== Staphylococcus aureus Uncharacterized protein SAUSA300_1902 (SAUSA300_1902) ==

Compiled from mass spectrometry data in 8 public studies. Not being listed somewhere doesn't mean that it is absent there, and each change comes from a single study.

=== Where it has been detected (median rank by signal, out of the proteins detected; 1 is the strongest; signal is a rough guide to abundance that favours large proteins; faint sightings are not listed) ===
cultured cells [rank 280 of 1400 (7 studies, 140 to 360)]

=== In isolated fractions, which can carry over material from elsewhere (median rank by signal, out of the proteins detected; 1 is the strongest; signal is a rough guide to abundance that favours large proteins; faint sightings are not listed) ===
cultured cells, cell surface [rank 84 of 560 (1 study)]

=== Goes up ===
6 µM L15 (5 h) vs DMSO [Staphylococcus aureus USA300 Lac (JE2) cells]: 1.6× (n=4)
16 h vs 3 h of growth [cells of Staphylococcus aureus USA300 LAC grown in TSB]: 1.6× (n=4)

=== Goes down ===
growth on bovine serum vs growth on BHI [Staphylococcus aureus JE2 (MRSA) cultures grown on agar]: 1.8× (n=5)
growth in milk vs growth on BHI [Staphylococcus aureus JE2 (MRSA) cultures grown on agar]: 2.5× (n=5)